# MSMEG_6353 – Delta3,5-delta2,4-dienoyl-CoA isomerase, Mycolicibacterium smegmatis

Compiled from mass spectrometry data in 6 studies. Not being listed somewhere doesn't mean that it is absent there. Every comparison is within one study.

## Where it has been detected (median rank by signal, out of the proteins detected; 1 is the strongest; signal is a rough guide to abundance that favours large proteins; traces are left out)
• cultured cells [#240 of 2600 (5 studies, 120 to 780)]

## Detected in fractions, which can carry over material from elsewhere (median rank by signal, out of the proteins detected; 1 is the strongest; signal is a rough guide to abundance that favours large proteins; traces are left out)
• cultured cells, soluble fraction [#300 of 1600 (1 study)]
• cultured cells, ribosomes [#620 of 3100 (1 study)]